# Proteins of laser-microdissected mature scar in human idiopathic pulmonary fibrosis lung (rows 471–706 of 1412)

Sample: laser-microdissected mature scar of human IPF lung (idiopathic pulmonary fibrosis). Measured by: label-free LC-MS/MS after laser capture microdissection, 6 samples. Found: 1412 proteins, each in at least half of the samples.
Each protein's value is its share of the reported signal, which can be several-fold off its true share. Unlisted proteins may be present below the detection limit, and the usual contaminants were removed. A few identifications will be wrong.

Cystatin-B (CSTB) [P04080]: 0.031%; Heterogeneous nuclear ribonucleoprotein H3 (HNRNPH3) [P31942]: 0.031%; Spliceosome RNA helicase DDX39B (DDX39B) [Q13838]: 0.031%; Dihydropteridine reductase (QDPR) [P09417]: 0.031%; Clathrin light chain A (CLTA) [P09496]: 0.031%; Cytoplasmic dynein 2 heavy chain 1 (DYNC2H1) [Q8NCM8]: 0.031%; Non-selective voltage-gated ion channel VDAC1 (VDAC1) [P21796]: 0.031%; 26S proteasome non-ATPase regulatory subunit 11 (PSMD11) [O00231]: 0.031%; Acyl-CoA-binding protein (DBI) [P07108]: 0.031%; Large ribosomal subunit protein eL21 (RPL21) [P46778]: 0.031%; Vesicular integral-membrane protein VIP36 (LMAN2) [Q12907]: 0.031%; Serine/arginine-rich splicing factor 7 (SRSF7) [Q16629]: 0.031%; AP-2 complex subunit sigma (AP2S1) [P53680]: 0.031%; Membrane-associated progesterone receptor component 1 (PGRMC1) [O00264]: 0.031%; Prenylcysteine oxidase 1 (PCYOX1) [Q9UHG3]: 0.03%; Small ribosomal subunit protein eS12 (RPS12) [P25398]: 0.03%; Hsc70-interacting protein (ST13/ST13P5/ST13P4) [P50502]: 0.03%; Copine-3 (CPNE3) [O75131]: 0.03%; Proteasome subunit alpha type-6 (PSMA6) [P60900]: 0.03%; Interleukin enhancer-binding factor 3 (ILF3) [Q12906]: 0.03%; T-complex protein 1 subunit gamma (CCT3) [P49368]: 0.03%; Dipeptidyl peptidase 2 (DPP7) [Q9UHL4]: 0.03%; Coactosin-like protein (COTL1) [Q14019]: 0.03%; Eukaryotic initiation factor 4A-III (EIF4A3) [P38919]: 0.03%; Large ribosomal subunit protein eL38 (RPL38) [P63173]: 0.03%.
Splicing factor 3B subunit 3 (SF3B3) [Q15393]: 0.03%; Mast cell carboxypeptidase A (CPA3) [P15088]: 0.03%; Signal peptidase complex subunit 3 (SPCS3) [P61009]: 0.03%; Coatomer subunit beta' (COPB2) [P35606]: 0.03%; Large ribosomal subunit protein uL14 (RPL23) [P62829]: 0.03%; Mitogen-activated protein kinase 1 (MAPK1) [P28482]: 0.03%; Caveolae-associated protein 2 (CAVIN2) [O95810]: 0.03%; Acetyl-CoA acetyltransferase, mitochondrial (ACAT1) [P24752]: 0.029%; Far upstream element-binding protein 2 (KHSRP) [Q92945]: 0.029%; MICOS complex subunit MIC60 (IMMT) [Q16891]: 0.029%; Proteasome subunit beta type-6 (PSMB6) [P28072]: 0.029%; Keratin, type II cytoskeletal 8 (KRT8) [P05787]: 0.029%; Vesicle-trafficking protein SEC22b (SEC22B) [O75396]: 0.029%; EH domain-containing protein 4 (EHD4) [Q9H223]: 0.029%; Lamin-B1 (LMNB1) [P20700]: 0.029%; Serine/threonine-protein phosphatase 2A 65 kDa regulatory subunit A alpha isoform (PPP2R1A) [P30153]: 0.029%; Filamin-C (FLNC) [Q14315]: 0.029%; Copine-1 (CPNE1) [Q99829]: 0.029%; Dolichyl-diphosphooligosaccharide--protein glycosyltransferase subunit MAGT1 (MAGT1) [Q9H0U3]: 0.029%; Eukaryotic translation initiation factor 2 subunit 3 (EIF2S3/EIF2S3B) [P41091]: 0.028%; Beta-glucuronidase (GUSB) [P08236]: 0.028%; Guanine nucleotide-binding protein G(I)/G(S)/G(T) subunit beta-1 (GNB1) [P62873]: 0.028%; Non-POU domain-containing octamer-binding protein (NONO) [Q15233]: 0.028%; Antithrombin-III (SERPINC1) [P01008]: 0.028%; Eukaryotic translation initiation factor 2 subunit 1 (EIF2S1) [P05198]: 0.028%.
Calponin-3 (CNN3) [Q15417]: 0.028%; 3-ketoacyl-CoA thiolase, mitochondrial (ACAA2) [P42765]: 0.028%; AP-2 complex subunit beta (AP2B1) [P63010]: 0.028%; Golgi-associated plant pathogenesis-related protein 1 (GLIPR2) [Q9H4G4]: 0.028%; Glutathione reductase, mitochondrial (GSR) [P00390]: 0.028%; Phosphoglucomutase-1 (PGM1) [P36871]: 0.027%; Glutathione peroxidase 1 (GPX1) [P07203]: 0.027%; Phosphoglucomutase-like protein 5 (PGM5) [Q15124]: 0.027%; Heterogeneous nuclear ribonucleoprotein R (HNRNPR) [O43390]: 0.027%; Transmembrane emp24 domain-containing protein 10 (TMED10) [P49755]: 0.027%; Sorcin (SRI) [P30626]: 0.027%; Heterochromatin protein 1-binding protein 3 (HP1BP3) [Q5SSJ5]: 0.027%; Proliferation-associated protein 2G4 (PA2G4) [Q9UQ80]: 0.027%; Heat shock protein 75 kDa, mitochondrial (TRAP1) [Q12931]: 0.027%; F-actin-capping protein subunit alpha-1 (CAPZA1) [P52907]: 0.027%; Ras-related protein Rab-14 (RAB14) [P61106]: 0.027%; Large ribosomal subunit protein uL18 (RPL5) [P46777]: 0.026%; Delta(3,5)-Delta(2,4)-dienoyl-CoA isomerase, mitochondrial (ECH1) [Q13011]: 0.026%; Nucleobindin-1 (NUCB1) [Q02818]: 0.026%; Fermitin family homolog 3 (FERMT3) [Q86UX7]: 0.026%; Ceruloplasmin (CP) [P00450]: 0.026%; Hemopexin (HPX) [P02790]: 0.026%; Cytochrome b5 (CYB5A) [P00167]: 0.026%; Putative hydrolase DDAH2 (DDAH2) [O95865]: 0.026%; T-complex protein 1 subunit eta (CCT7) [Q99832]: 0.026%.
Annexin A3 (ANXA3) [P12429]: 0.026%; Arginase-1 (ARG1) [P05089]: 0.026%; Thymidine phosphorylase (TYMP) [P19971]: 0.026%; Nucleophosmin (NPM1) [P06748]: 0.025%; Proteasome subunit beta type-8 (PSMB8) [P28062]: 0.025%; Calpain-2 catalytic subunit (CAPN2) [P17655]: 0.025%; Nucleoside diphosphate kinase B (NME2/NME2P1) [P22392]: 0.025%; Actin-related protein 2/3 complex subunit 1B (ARPC1B) [O15143]: 0.025%; Eosinophil peroxidase (EPX) [P11678]: 0.025%; Kininogen-1 (KNG1) [P01042]: 0.025%; Azurocidin (AZU1) [P20160]: 0.025%; Hexokinase-1 (HK1) [P19367]: 0.025%; C4b-binding protein alpha chain (C4BPA) [P04003]: 0.025%; EGF-containing fibulin-like extracellular matrix protein 1 (EFEMP1) [Q12805]: 0.025%; Coatomer subunit alpha (COPA) [P53621]: 0.025%; cAMP-dependent protein kinase type II-alpha regulatory subunit (PRKAR2A) [P13861]: 0.024%; RNA-binding protein Raly (RALY) [Q9UKM9]: 0.024%; Myeloblastin (PRTN3) [P24158]: 0.024%; Eosinophil cationic protein (RNASE3) [P12724]: 0.024%; Carbonic anhydrase 1 (CA1) [P00915]: 0.024%; Large ribosomal subunit protein uL22 (RPL17) [P18621]: 0.024%; Probable ATP-dependent RNA helicase DDX5 (DDX5) [P17844]: 0.024%; Proteasome subunit beta type-3 (PSMB3) [P49720]: 0.024%; Alcohol dehydrogenase class-3 (ADH5) [P11766]: 0.024%; AP-2 complex subunit mu (AP2M1) [Q96CW1]: 0.024%.
Membrane-associated progesterone receptor component 2 (PGRMC2) [O15173]: 0.023%; PDZ and LIM domain protein 1 (PDLIM1) [O00151]: 0.023%; Aflatoxin B1 aldehyde reductase member 2 (AKR7A2) [O43488]: 0.023%; Small nuclear ribonucleoprotein Sm D1 (SNRPD1) [P62314]: 0.023%; Cathepsin B (CTSB) [P07858]: 0.023%; Valine--tRNA ligase (VARS1) [P26640]: 0.023%; L-xylulose reductase (DCXR) [Q7Z4W1]: 0.023%; Coronin-1B (CORO1B) [Q9BR76]: 0.023%; Matrin-3 (MATR3) [P43243]: 0.023%; HLA class I histocompatibility antigen, B alpha chain (HLA-B) [P01889]: 0.023%; Microtubule-associated protein 4 (MAP4) [P27816]: 0.023%; Inactive tyrosine-protein kinase 7 (PTK7) [Q13308]: 0.023%; Core histone macro-H2A.1 (MACROH2A1) [O75367]: 0.023%; Mannosyl-oligosaccharide glucosidase (MOGS) [Q13724]: 0.023%; Latent-transforming growth factor beta-binding protein 2 (LTBP2) [Q14767]: 0.023%; Protein S100-A13 (S100A13) [Q99584]: 0.023%; Trifunctional enzyme subunit alpha, mitochondrial (HADHA) [P40939]: 0.023%; Proteasome subunit beta type-2 (PSMB2) [P49721]: 0.023%; Peptidyl-prolyl cis-trans isomerase FKBP1A (FKBP1A) [P62942]: 0.023%; Vigilin (HDLBP) [Q00341]: 0.023%; Ras-related protein Rab-2A (RAB2A/RAB2B) [P61019]: 0.023%; ATP-dependent 6-phosphofructokinase, liver type (PFKL) [P17858]: 0.023%; Dynein light chain roadblock-type 1 (DYNLRB1/DYNLRB2) [Q9NP97]: 0.023%; Transmembrane protein 43 (TMEM43) [Q9BTV4]: 0.023%; Nascent polypeptide-associated complex subunit alpha, muscle-specific form (NACA) [E9PAV3]: 0.022%.
Eukaryotic translation initiation factor 3 subunit A (EIF3A) [Q14152]: 0.022%; Inter-alpha-trypsin inhibitor heavy chain H2 (ITIH2) [P19823]: 0.022%; Dolichyl-diphosphooligosaccharide--protein glycosyltransferase subunit STT3B (STT3B) [Q8TCJ2]: 0.022%; Small ribosomal subunit protein eS17 (RPS17) [P08708]: 0.022%; Transthyretin (TTR) [P02766]: 0.022%; Aconitate hydratase, mitochondrial (ACO2) [Q99798]: 0.022%; Leukotriene A-4 hydrolase (LTA4H) [P09960]: 0.022%; Proteasome subunit beta type-4 (PSMB4) [P28070]: 0.022%; Puromycin-sensitive aminopeptidase (NPEPPS) [P55786]: 0.022%; ATP synthase F(1) complex subunit gamma, mitochondrial (ATP5F1C) [P36542]: 0.022%; Beta-hexosaminidase subunit beta (HEXB) [P07686]: 0.022%; Programmed cell death 6-interacting protein (PDCD6IP) [Q8WUM4]: 0.022%; Ras-related protein Rab-10 (RAB10) [P61026]: 0.022%; Ubiquitin thioesterase OTUB1 (OTUB1) [Q96FW1]: 0.022%; 26S proteasome non-ATPase regulatory subunit 3 (PSMD3) [O43242]: 0.022%; Quinone oxidoreductase (CRYZ) [Q08257]: 0.022%; HLA class II histocompatibility antigen gamma chain (CD74) [P04233]: 0.022%; Transcriptional activator protein Pur-alpha (PURA) [Q00577]: 0.022%; Transmembrane protein 205 (TMEM205) [Q6UW68]: 0.021%; Ras-related protein Rab-5C (RAB5C) [P51148]: 0.021%; Importin subunit beta-1 (KPNB1) [Q14974]: 0.021%; High mobility group protein B1 (HMGB1/HMGB1P1) [P09429]: 0.021%; Signal peptidase complex catalytic subunit SEC11A (SEC11A) [P67812]: 0.021%; 26S proteasome non-ATPase regulatory subunit 5 (PSMD5) [Q16401]: 0.021%; Phosphopentomutase (PGM2) [Q96G03]: 0.021%.
Endoplasmic reticulum resident protein 29 (ERP29) [P30040]: 0.021%; Laminin subunit gamma-1 (LAMC1) [P11047]: 0.021%; Sulfide:quinone oxidoreductase, mitochondrial (SQOR) [Q9Y6N5]: 0.021%; Histone H1.4 (H1-4) [P10412]: 0.021%; Carbonyl reductase [NADPH] 3 (CBR3) [O75828]: 0.021%; DNA-dependent protein kinase catalytic subunit (PRKDC) [P78527]: 0.021%; Cullin-associated NEDD8-dissociated protein 1 (CAND1) [Q86VP6]: 0.021%; Platelet-derived growth factor receptor beta (PDGFRB) [P09619]: 0.021%; Collagen alpha-1(V) chain (COL5A1) [P20908]: 0.021%; Serpin B9 (SERPINB9) [P50453]: 0.021%; PDZ and LIM domain protein 7 (PDLIM7) [Q9NR12]: 0.02%; Protein NipSnap homolog 2 (NIPSNAP2) [O75323]: 0.02%; Dipeptidyl peptidase 1 (CTSC) [P53634]: 0.02%; Programmed cell death protein 10 (PDCD10) [Q9BUL8]: 0.02%; Nuclear mitotic apparatus protein 1 (NUMA1) [Q14980]: 0.02%; Eukaryotic initiation factor 4A-II (EIF4A2) [Q14240]: 0.02%; Band 4.1-like protein 2 (EPB41L2) [O43491]: 0.02%; Alpha-adducin (ADD1) [P35611]: 0.02%; Integrin beta-1 (ITGB1) [P05556]: 0.02%; Syntaxin-7 (STX7) [O15400]: 0.02%; GTP:AMP phosphotransferase AK3, mitochondrial (AK3) [Q9UIJ7]: 0.02%; Myoferlin (MYOF) [Q9NZM1]: 0.02%; Dynactin subunit 2 (DCTN2) [Q13561]: 0.02%; Tryptophan--tRNA ligase, cytoplasmic (WARS1) [P23381]: 0.02%; cAMP-dependent protein kinase type I-alpha regulatory subunit (PRKAR1A) [P10644]: 0.02%.
Amine oxidase [flavin-containing] A (MAOA) [P21397]: 0.02%; Probable ATP-dependent RNA helicase DDX17 (DDX17) [Q92841]: 0.02%; 5'-3' exonuclease PLD3 (PLD3) [Q8IV08]: 0.02%; Programmed cell death protein 6 (PDCD6) [O75340]: 0.02%; Palladin (PALLD) [Q8WX93]: 0.02%; Lysosomal alpha-glucosidase (GAA) [P10253]: 0.019%; Glyoxylate reductase/hydroxypyruvate reductase (GRHPR) [Q9UBQ7]: 0.019%; Reticulocalbin-1 (RCN1) [Q15293]: 0.019%; BOS complex subunit NCLN (NCLN) [Q969V3]: 0.019%; C-type mannose receptor 2 (MRC2) [Q9UBG0]: 0.019%; 26S proteasome regulatory subunit 6B (PSMC4) [P43686]: 0.019%; Alanine--tRNA ligase, cytoplasmic (AARS1) [P49588]: 0.019%; Sorting nexin-3 (SNX3) [O60493]: 0.019%; Purine nucleoside phosphorylase (PNP) [P00491]: 0.019%; Inorganic pyrophosphatase (PPA1) [Q15181]: 0.019%; General vesicular transport factor p115 (USO1) [O60763]: 0.019%; Apolipoprotein E (APOE) [P02649]: 0.019%; Coatomer subunit delta (ARCN1) [P48444]: 0.019%; Ras-related protein Rab-1B (RAB1B) [Q9H0U4]: 0.019%; 2-oxoglutarate dehydrogenase complex component E1 (OGDH) [Q02218]: 0.019%; Adenylate kinase 2, mitochondrial (AK2) [P54819]: 0.019%; Prostacyclin synthase (PTGIS) [Q16647]: 0.019%; Thymosin beta-10 (TMSB10) [P63313]: 0.019%; SUMO-conjugating enzyme UBC9 (UBE2I) [P63279]: 0.019%; Collagen alpha-1(XV) chain (COL15A1) [P39059]: 0.019%.
Protein S100-A10 (S100A10) [P60903]: 0.019%; Gamma-adducin (ADD3) [Q9UEY8]: 0.019%; ATP-dependent RNA helicase DDX3X (DDX3X/DDX3Y) [O00571]: 0.018%; ATP synthase peripheral stalk subunit b, mitochondrial (ATP5PB) [P24539]: 0.018%; Cytochrome b-245 light chain (CYBA) [P13498]: 0.018%; Cytochrome c (CYCS) [P99999]: 0.018%; Lysine--tRNA ligase (KARS1) [Q15046]: 0.018%; Phosphatidylinositol-binding clathrin assembly protein (PICALM) [Q13492]: 0.018%; Early endosome antigen 1 (EEA1) [Q15075]: 0.018%; Transportin-1 (TNPO1) [Q92973]: 0.018%; Arachidonate 5-lipoxygenase-activating protein (ALOX5AP) [P20292]: 0.018%; Glutathione synthetase (GSS) [P48637]: 0.018%; Dehydrogenase/reductase SDR family member 6 (BDH2) [Q9BUT1]: 0.018%; Sideroflexin-3 (SFXN3) [Q9BWM7]: 0.018%; T-complex protein 1 subunit zeta (CCT6A) [P40227]: 0.018%; Hsp90 co-chaperone Cdc37 (CDC37) [Q16543]: 0.018%; Electron transfer flavoprotein subunit beta (ETFB) [P38117]: 0.018%; Transformer-2 protein homolog beta (TRA2B) [P62995]: 0.018%; Dehydrogenase/reductase SDR family member 7 (DHRS7) [Q9Y394]: 0.018%; Eukaryotic translation initiation factor 3 subunit E (EIF3E) [P60228]: 0.018%; UV excision repair protein RAD23 homolog B (RAD23B) [P54727]: 0.018%; Ras suppressor protein 1 (RSU1) [Q15404]: 0.018%; Protein Niban 2 (NIBAN2) [Q96TA1]: 0.018%; UDP-glucose 6-dehydrogenase (UGDH) [O60701]: 0.018%; Heat shock-related 70 kDa protein 2 (HSPA2) [P54652]: 0.018%.
Eukaryotic translation initiation factor 4H (EIF4H) [Q15056]: 0.018%; Far upstream element-binding protein 1 (FUBP1) [Q96AE4]: 0.017%; V-type proton ATPase subunit B, brain isoform (ATP6V1B2) [P21281]: 0.017%; Apolipoprotein A-IV (APOA4) [P06727]: 0.017%; Heterogeneous nuclear ribonucleoprotein L (HNRNPL) [P14866]: 0.017%; Collagen alpha-1(VIII) chain (COL8A1) [P27658]: 0.017%; Fructose-1,6-bisphosphatase 1 (FBP1) [P09467]: 0.017%; Proteasome subunit alpha type-2 (PSMA2) [P25787]: 0.017%; Adenosine 5'-monophosphoramidase HINT1 (HINT1) [P49773]: 0.017%; Vasodilator-stimulated phosphoprotein (VASP) [P50552]: 0.017%; Galectin-3-binding protein (LGALS3BP) [Q08380]: 0.017%.